Title: Large ribosomal subunit protein eL28 (RPL28), Equus caballus

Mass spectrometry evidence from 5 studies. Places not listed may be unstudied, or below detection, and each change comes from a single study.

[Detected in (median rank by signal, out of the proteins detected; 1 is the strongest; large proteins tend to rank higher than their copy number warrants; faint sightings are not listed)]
articular cartilage [#360 of 3000 (1 study)]
dental pulp [#310 of 880 (1 study)]
left atrium [#770 of 4500 (1 study)]
yolk sac fluid [#300 of 660 (1 study)]
right ventricle [#850 of 4600 (1 study)]
left ventricle [#860 of 4500 (1 study)]
right atrium [#1100 of 4800 (1 study)]
deep digital flexor tendon [#1300 of 3900 (1 study)]
superficial digital flexor tendon [#2100 of 4600 (1 study)]
common digital extensor tendon [#2000 of 3800 (1 study)]

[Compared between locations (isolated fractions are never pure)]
Equus caballus | deep digital flexor tendon vs common digital extensor tendon | 1.6x higher (n=19)